Mesocricetus auratus Fh Fumarate hydratase mitochondrial [A0A1U7R004]

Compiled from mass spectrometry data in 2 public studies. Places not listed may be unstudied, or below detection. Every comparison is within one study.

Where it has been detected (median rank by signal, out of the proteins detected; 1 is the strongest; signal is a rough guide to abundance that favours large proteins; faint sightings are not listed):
  inferior colliculus | #210 of 5000 (1 study)
  BHK-21 cells | #280 of 7000 (1 study)

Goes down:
  hamster BHK-21 fibroblast cells | 4 °C cold exposure vs 37 °C | 1.4× (n=4)